== BPI fold-containing family C protein (Bpifc) in Mus musculus [Q8C186] ==

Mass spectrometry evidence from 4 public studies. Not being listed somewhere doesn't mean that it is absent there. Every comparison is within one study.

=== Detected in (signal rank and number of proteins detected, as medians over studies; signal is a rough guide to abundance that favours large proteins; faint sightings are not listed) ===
paw skin	#1700 of 6900 (2 studies, 1500 to 1800)

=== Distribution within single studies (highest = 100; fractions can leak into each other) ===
paw skin 100

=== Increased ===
back skin of adult mice; imiquimod with vehicle gel vs vehicle gel only: 2.2× (n=6)

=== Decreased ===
cytoplasmic fraction of bone marrow cells from INR leukemic mice co-cultured with bone marrow endothelial cells; Compound 27 Elovl1 inhibitor (5 days) vs vehicle: 2.2× (n=3)
membrane fraction of bone marrow cells from INR leukemic mice co-cultured with bone marrow endothelial cells; Compound 27 Elovl1 inhibitor (7 days) vs vehicle: 4× (n=3)